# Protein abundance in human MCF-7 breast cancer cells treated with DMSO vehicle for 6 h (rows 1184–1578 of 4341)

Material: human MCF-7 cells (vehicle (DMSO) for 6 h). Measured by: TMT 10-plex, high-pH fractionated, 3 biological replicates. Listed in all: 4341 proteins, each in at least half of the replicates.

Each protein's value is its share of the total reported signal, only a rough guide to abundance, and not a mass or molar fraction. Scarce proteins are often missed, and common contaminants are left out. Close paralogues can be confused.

CTSB [P07858]: 0.019%; SLC25A13 [Q9UJS0]: 0.019%; AKT1 [P31749]: 0.019%; S100P [P25815]: 0.019%; MX1 [P20591]: 0.019%; VDAC3 [Q9Y277]: 0.019%; SLC4A1AP [Q9BWU0]: 0.019%; ZC3H15 [Q8WU90]: 0.019%; DDX54 [Q8TDD1]: 0.019%; U2AF1 [Q01081]: 0.019%; GMFB [P60983]: 0.019%; STAM2 [O75886]: 0.019%; PCNP [Q8WW12]: 0.019%; FUS [P35637]: 0.019%; SMU1 [Q2TAY7]: 0.019%; CIAPIN1 [Q6FI81]: 0.019%; U2SURP [O15042]: 0.019%; NELFB [Q8WX92]: 0.019%.
PRPS2 [P11908]: 0.019%; NUCB2 [P80303]: 0.019%; MRPL12 [P52815]: 0.018%; IK [Q13123]: 0.018%; GAK [O14976]: 0.018%; RAB3GAP1 [Q15042]: 0.018%; DRG1 [Q9Y295]: 0.018%; LSG1 [Q9H089]: 0.018%; DDAH2 [O95865]: 0.018%; ACAA2 [P42765]: 0.018%; PPP3R1 [P63098]: 0.018%; SRI [P30626]: 0.018%; DYNLRB1 [Q9NP97]: 0.018%; ATP2B1 [P20020]: 0.018%; RPL22 [P35268]: 0.018%; INF2 [Q27J81]: 0.018%; PPP3CA [Q08209]: 0.018%; WASHC2A [Q641Q2]: 0.018%.
TOP2B [Q02880]: 0.018%; SLTM [Q9NWH9]: 0.018%; COPS3 [Q9UNS2]: 0.018%; MIF [P14174]: 0.018%; UBFD1 [O14562]: 0.018%; L2HGDH [Q9H9P8]: 0.018%; MRPL11 [Q9Y3B7]: 0.018%; TIAL1 [Q01085]: 0.018%; CHMP4A [Q9BY43]: 0.018%; LAMP1 [P11279]: 0.018%; NAPG [Q99747]: 0.018%; TRIR [Q9BQ61]: 0.018%; SLIRP [Q9GZT3]: 0.018%; PTPA [Q15257]: 0.018%; RBM39 [Q14498]: 0.018%; DUT [P33316]: 0.018%; PRPF31 [Q8WWY3]: 0.018%; PRKCD [Q05655]: 0.018%.
GRN [P28799]: 0.018%; ATAD2 [Q6PL18]: 0.018%; GAA [P10253]: 0.018%; IRF2BPL [Q9H1B7]: 0.018%; SNRPB [P14678]: 0.018%; UFL1 [O94874]: 0.018%; DCAF7 [P61962]: 0.018%; CD47 [Q08722]: 0.018%; IPO9 [Q96P70]: 0.018%; PCMT1 [P22061]: 0.018%; GRIPAP1 [Q4V328]: 0.018%; ABI1 [Q8IZP0]: 0.018%; PFDN1 [O60925]: 0.018%; HDAC1 [Q13547]: 0.018%; TRNT1 [Q96Q11]: 0.018%; PKP3 [Q9Y446]: 0.018%; ATP6V1E1 [P36543]: 0.018%; CDK5RAP3 [Q96JB5]: 0.018%.
MTA1 [Q13330]: 0.018%; NUP205 [Q92621]: 0.018%; RCOR1 [Q9UKL0]: 0.018%; PCYT2 [Q99447]: 0.018%; PHPT1 [Q9NRX4]: 0.018%; PPP1R2 [P41236]: 0.018%; CLPB [Q9H078]: 0.018%; RBM12 [Q9NTZ6]: 0.017%; ATP1B1 [P05026]: 0.017%; COPZ1 [P61923]: 0.017%; AKR1C3 [P42330]: 0.017%; CYCS [P99999]: 0.017%; ACP1 [P24666]: 0.017%; PSMD8 [P48556]: 0.017%; G3BP2 [Q9UN86]: 0.017%; CALCOCO2 [Q13137]: 0.017%; PPIH [O43447]: 0.017%; DCTN3 [O75935]: 0.017%.
COPE [O14579]: 0.017%; MON2 [Q7Z3U7]: 0.017%; VPS45 [Q9NRW7]: 0.017%; ACTR1A [P61163]: 0.017%; PGAM5 [Q96HS1]: 0.017%; NUP50 [Q9UKX7]: 0.017%; GATAD2A [Q86YP4]: 0.017%; PTGR1 [Q14914]: 0.017%; NSDHL [Q15738]: 0.017%; TSG101 [Q99816]: 0.017%; MAT2B [Q9NZL9]: 0.017%; RAP1GDS1 [P52306]: 0.017%; RPRD2 [Q5VT52]: 0.017%; SLC25A6 [P12236]: 0.017%; YTHDF3 [Q7Z739]: 0.017%; NT5DC1 [Q5TFE4]: 0.017%; AGK [Q53H12]: 0.017%; PPFIA1 [Q13136]: 0.017%.
PSMD14 [O00487]: 0.017%; TMF1 [P82094]: 0.017%; PAF1 [Q8N7H5]: 0.017%; RABEP1 [Q15276]: 0.017%; MAPK3 [P27361]: 0.017%; VAT1 [Q99536]: 0.017%; SMARCE1 [Q969G3]: 0.017%; ARFIP1 [P53367]: 0.017%; OSBP [P22059]: 0.017%; TSNAX [Q99598]: 0.017%; RALB [P11234]: 0.017%; USP8 [P40818]: 0.017%; HMGN2 [P05204]: 0.017%; GNAI3 [P08754]: 0.017%; NSA2 [O95478]: 0.017%; COG7 [P83436]: 0.017%; PPP5C [P53041]: 0.017%; DHFR [P00374]: 0.017%.
DNMT1 [P26358]: 0.017%; RPL35 [P42766]: 0.017%; GFUS [Q13630]: 0.017%; CDK2 [P24941]: 0.017%; EWSR1 [Q01844]: 0.017%; HTATIP2 [Q9BUP3]: 0.017%; RABGGTA [Q92696]: 0.017%; ENY2 [Q9NPA8]: 0.017%; WDR12 [Q9GZL7]: 0.017%; GLB1 [P16278]: 0.017%; ATP5F1D [P30049]: 0.017%; CHORDC1 [Q9UHD1]: 0.017%; TMX1 [Q9H3N1]: 0.017%; GABARAPL2 [P60520]: 0.017%; CHMP1A [Q9HD42]: 0.017%; ADI1 [Q9BV57]: 0.017%; TXNL1 [O43396]: 0.017%; ALDOC [P09972]: 0.017%.
MYCBP [Q99417]: 0.017%; IRGQ [Q8WZA9]: 0.017%; MRTFB [Q9ULH7]: 0.017%; TXNDC17 [Q9BRA2]: 0.017%; SRRM1 [Q8IYB3]: 0.017%; ENAH [Q8N8S7]: 0.016%; SYPL1 [Q16563]: 0.016%; AACS [Q86V21]: 0.016%; TNPO3 [Q9Y5L0]: 0.016%; PHF5A [Q7RTV0]: 0.016%; COPG2 [Q9UBF2]: 0.016%; PTPN11 [Q06124]: 0.016%; PML [P29590]: 0.016%; NUP133 [Q8WUM0]: 0.016%; PES1 [O00541]: 0.016%; RPN2 [P04844]: 0.016%; MACF1 [Q9UPN3]: 0.016%; FARSA [Q9Y285]: 0.016%.
GRSF1 [Q12849]: 0.016%; EIF3D [O15371]: 0.016%; ELAPOR1 [Q6UXG2]: 0.016%; COX6B1 [P14854]: 0.016%; CAT [P04040]: 0.016%; CRIP2 [P52943]: 0.016%; ZMYND8 [Q9ULU4]: 0.016%; EPS8L2 [Q9H6S3]: 0.016%; PPIL1 [Q9Y3C6]: 0.016%; RPS26 [P62854]: 0.016%; ZC3H14 [Q6PJT7]: 0.016%; PUS7 [Q96PZ0]: 0.016%; RBM28 [Q9NW13]: 0.016%; AHCYL1 [O43865]: 0.016%; AKR7A2 [O43488]: 0.016%; DCXR [Q7Z4W1]: 0.016%; MTCH2 [Q9Y6C9]: 0.016%; SLC35B2 [Q8TB61]: 0.016%.
MRPS23 [Q9Y3D9]: 0.016%; PFDN5 [Q99471]: 0.016%; EIF4G3 [O43432]: 0.016%; GOLGA3 [Q08378]: 0.016%; DDX24 [Q9GZR7]: 0.016%; TUBB6 [Q9BUF5]: 0.016%; FAHD1 [Q6P587]: 0.016%; ARFGEF2 [Q9Y6D5]: 0.016%; DDOST [P39656]: 0.016%; ILKAP [Q9H0C8]: 0.016%; WBP2 [Q969T9]: 0.016%; HDGFL2 [Q7Z4V5]: 0.016%; PYCARD [Q9ULZ3]: 0.016%; LSM2 [Q9Y333]: 0.016%; NRBP1 [Q9UHY1]: 0.016%; ALDH6A1 [Q02252]: 0.016%; BMS1 [Q14692]: 0.016%; H2AZ1 [P0C0S5]: 0.016%.
CTSA [P10619]: 0.016%; UCHL5 [Q9Y5K5]: 0.016%; CUL2 [Q13617]: 0.016%; TGM2 [P21980]: 0.016%; NUP155 [O75694]: 0.016%; ESRP2 [Q9H6T0]: 0.016%; PMPCA [Q10713]: 0.016%; TIMM44 [O43615]: 0.016%; ATP6V1B2 [P21281]: 0.016%; LMAN2 [Q12907]: 0.016%; GNPDA1 [P46926]: 0.016%; RAD21 [O60216]: 0.016%; NAP1L4 [Q99733]: 0.016%; GCC2 [Q8IWJ2]: 0.016%; H1-2 [P16403]: 0.016%; PSMB3 [P49720]: 0.016%; DENR [O43583]: 0.016%; HSPA2 [P54652]: 0.016%.
BPNT1 [O95861]: 0.016%; PDCD10 [Q9BUL8]: 0.016%; UBE3A [Q05086]: 0.016%; STAM [Q92783]: 0.015%; NUP88 [Q99567]: 0.015%; RTF1 [Q92541]: 0.015%; PEPD [P12955]: 0.015%; RPRD1B [Q9NQG5]: 0.015%; LAD1 [O00515]: 0.015%; HEBP1 [Q9NRV9]: 0.015%; ITPA [Q9BY32]: 0.015%; PXN [P49023]: 0.015%; APMAP [Q9HDC9]: 0.015%; SNX27 [Q96L92]: 0.015%; CHMP3 [Q9Y3E7]: 0.015%; PCYOX1 [Q9UHG3]: 0.015%; MAGOHB [Q96A72]: 0.015%; CRABP1 [P29762]: 0.015%.
NOL11 [Q9H8H0]: 0.015%; ZPR1 [O75312]: 0.015%; RAB35 [Q15286]: 0.015%; CD59 [P13987]: 0.015%; ARL8A [Q96BM9]: 0.015%; FDXR [P22570]: 0.015%; ARFGAP1 [Q8N6T3]: 0.015%; SH3BGRL3 [Q9H299]: 0.015%; CMPK1 [P30085]: 0.015%; LARP4B [Q92615]: 0.015%; PGRMC1 [O00264]: 0.015%; NCBP1 [Q09161]: 0.015%; WRNIP1 [Q96S55]: 0.015%; DNAJB11 [Q9UBS4]: 0.015%; TXNDC12 [O95881]: 0.015%; DHX30 [Q7L2E3]: 0.015%; ABHD11 [Q8NFV4]: 0.015%; NAA10 [P41227]: 0.015%.
MYG1 [Q9HB07]: 0.015%; RPS27L [Q71UM5]: 0.015%; LRBA [P50851]: 0.015%; HMBS [P08397]: 0.015%; DUSP3 [P51452]: 0.015%; THUMPD3 [Q9BV44]: 0.015%; SEC23B [Q15437]: 0.015%; CLNS1A [P54105]: 0.015%; STX12 [Q86Y82]: 0.015%; GBA1 [P04062]: 0.015%; CZIB [Q9NWV4]: 0.015%; EML4 [Q9HC35]: 0.015%; FAM83H [Q6ZRV2]: 0.015%; CSNK2B [P67870]: 0.015%; HMGCL [P35914]: 0.015%; NKRF [O15226]: 0.015%; NAA50 [Q9GZZ1]: 0.015%; GRWD1 [Q9BQ67]: 0.015%.
SAFB2 [Q14151]: 0.015%; ATOX1 [O00244]: 0.015%; TIMM50 [Q3ZCQ8]: 0.015%; AP3D1 [O14617]: 0.015%; OAS3 [Q9Y6K5]: 0.015%; PKN1 [Q16512]: 0.015%; MANF [P55145]: 0.015%; FBXO22 [Q8NEZ5]: 0.015%; L1RE1 [Q9UN81]: 0.015%; CUTA [O60888]: 0.015%; RNASEH2A [O75792]: 0.015%; ELAC2 [Q9BQ52]: 0.015%; NDUFV2 [P19404]: 0.015%; NXF1 [Q9UBU9]: 0.015%; MCTS1 [Q9ULC4]: 0.015%; BTF3L4 [Q96K17]: 0.015%; BAIAP2 [Q9UQB8]: 0.015%; HOOK1 [Q9UJC3]: 0.015%.
CERT1 [Q9Y5P4]: 0.015%; PLOD2 [O00469]: 0.015%; DNAAF5 [Q86Y56]: 0.015%; ARF6 [P62330]: 0.014%; VAPA [Q9P0L0]: 0.014%; STRN [O43815]: 0.014%; EIF2B1 [Q14232]: 0.014%; HDGFL3 [Q9Y3E1]: 0.014%; CNPY3 [Q9BT09]: 0.014%; CUL1 [Q13616]: 0.014%; LYPLA2 [O95372]: 0.014%; RABEP2 [Q9H5N1]: 0.014%; TXLNA [P40222]: 0.014%; PPP2R2A [P63151]: 0.014%; COG4 [Q9H9E3]: 0.014%; STOM [P27105]: 0.014%; PRPF3 [O43395]: 0.014%; NDUFAF2 [Q8N183]: 0.014%.
EIF3K [Q9UBQ5]: 0.014%; SEPTIN8 [Q92599]: 0.014%; HAGH [Q16775]: 0.014%; CDC73 [Q6P1J9]: 0.014%; CSNK1A1 [P48729]: 0.014%; NAPRT [Q6XQN6]: 0.014%; PPCS [Q9HAB8]: 0.014%; TBC1D23 [Q9NUY8]: 0.014%; PDCL3 [Q9H2J4]: 0.014%; EIF2B3 [Q9NR50]: 0.014%; VASP [P50552]: 0.014%; ERAP1 [Q9NZ08]: 0.014%; CKAP5 [Q14008]: 0.014%; H1-4 [P10412]: 0.014%; DYNLL2 [Q96FJ2]: 0.014%; DLG1 [Q12959]: 0.014%; ECE1 [P42892]: 0.014%; UFD1 [Q92890]: 0.014%.
DDI2 [Q5TDH0]: 0.014%; SPATS2L [Q9NUQ6]: 0.014%; KPNA1 [P52294]: 0.014%; EIF6 [P56537]: 0.014%; TLE3 [Q04726]: 0.014%; ARPC5 [O15511]: 0.014%; SMARCA4 [P51532]: 0.014%; HSDL2 [Q6YN16]: 0.014%; PDHX [O00330]: 0.014%; MRPL39 [Q9NYK5]: 0.014%; VPS26A [O75436]: 0.014%; NIPSNAP1 [Q9BPW8]: 0.014%; BPTF [Q12830]: 0.014%; HIBADH [P31937]: 0.014%; PPP1CA [P62136]: 0.014%; PDZK1 [Q5T2W1]: 0.014%; MVD [P53602]: 0.014%; NDUFS3 [O75489]: 0.014%.
DFFA [O00273]: 0.014%; CYRIB [Q9NUQ9]: 0.014%; CDC5L [Q99459]: 0.014%; PRUNE1 [Q86TP1]: 0.014%; DHRS4 [Q9BTZ2]: 0.014%; RPS6KB1 [P23443]: 0.014%; CAB39 [Q9Y376]: 0.014%; ZNF185 [O15231]: 0.014%; TBL1XR1 [Q9BZK7]: 0.014%; SCIN [Q9Y6U3]: 0.014%; ASH2L [Q9UBL3]: 0.014%; NIFK [Q9BYG3]: 0.014%; RAB1B [Q9H0U4]: 0.014%; SNRNP40 [Q96DI7]: 0.014%; YES1 [P07947]: 0.014%; GBF1 [Q92538]: 0.014%; GRHPR [Q9UBQ7]: 0.014%; TST [Q16762]: 0.014%.
EML2 [O95834]: 0.014%; SPTBN2 [O15020]: 0.014%; ATXN10 [Q9UBB4]: 0.014%; FIS1 [Q9Y3D6]: 0.014%; GLS [O94925]: 0.014%; PDLIM7 [Q9NR12]: 0.014%; ATP1B3 [P54709]: 0.014%; SF3B4 [Q15427]: 0.014%; FSCN1 [Q16658]: 0.014%; CHMP5 [Q9NZZ3]: 0.014%; STXBP3 [O00186]: 0.013%; GCSH [P23434]: 0.013%; RFC4 [P35249]: 0.013%; MIX23 [Q4VC31]: 0.013%; LUC7L [Q9NQ29]: 0.013%; UBE2Z [Q9H832]: 0.013%; BSG [P35613]: 0.013%; F11R [Q9Y624]: 0.013%.
EXOC4 [Q96A65]: 0.013%; SCFD1 [Q8WVM8]: 0.013%; CPSF3 [Q9UKF6]: 0.013%; TIMM9 [Q9Y5J7]: 0.013%; ACADM [P11310]: 0.013%; MARCKS [P29966]: 0.013%; NEDD8 [Q15843]: 0.013%; FLOT1 [O75955]: 0.013%; HAT1 [O14929]: 0.013%; YME1L1 [Q96TA2]: 0.013%; UQCRH [P07919]: 0.013%; ACACA [Q13085]: 0.013%; EFL1 [Q7Z2Z2]: 0.013%; TK1 [P04183]: 0.013%; SPTLC1 [O15269]: 0.013%; SMARCC1 [Q92922]: 0.013%; SDHB [P21912]: 0.013%.